Eukaryotic porin protein (TGGT1_263300), Toxoplasma gondii [A0A125YUJ9]

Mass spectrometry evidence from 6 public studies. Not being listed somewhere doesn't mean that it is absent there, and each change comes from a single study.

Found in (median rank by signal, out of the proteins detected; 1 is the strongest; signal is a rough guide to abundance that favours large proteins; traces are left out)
• tachyzoites	#110 of 4400 (3 studies, 98 to 130)
• cultured cells	#83 of 2600 (1 study)

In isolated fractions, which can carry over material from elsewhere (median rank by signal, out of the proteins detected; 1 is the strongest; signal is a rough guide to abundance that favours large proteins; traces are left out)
• tachyzoites, cytoskeleton	#17 of 980 (1 study)

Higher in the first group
• Toxoplasma gondii infection vs uninfected [cultured human cells]: quantified only in infected (n=6)